Title: aroA2 3-phosphoshikimate 1-carboxyvinyltransferase 2 in Streptomyces coelicolor [Q9L213]

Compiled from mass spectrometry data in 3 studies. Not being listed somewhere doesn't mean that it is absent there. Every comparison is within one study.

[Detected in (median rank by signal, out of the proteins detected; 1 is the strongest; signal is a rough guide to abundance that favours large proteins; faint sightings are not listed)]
- cultured cells  rank 670 of 1900 (2 studies, 73 to 1300)

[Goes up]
- strain 2H1I vs wild type, in Streptomyces coelicolor colonies grown on SFM agar: 7.3× (n=3)
- strain 8H1B vs wild type, in Streptomyces coelicolor colonies grown on SFM agar: 2× (n=3)
- strain 9H1A vs wild type, in Streptomyces coelicolor colonies grown on SFM agar: 7.9× (n=3)
- strain 9H1B vs wild type, in Streptomyces coelicolor colonies grown on SFM agar: 1.7× (n=3)
- atrA overexpression vs empty vector, both in scbA deletion strain, 27 h, in Streptomyces coelicolor A3(2) scbA deletion strains grown on solid 79NG medium: 2.2× (n=3)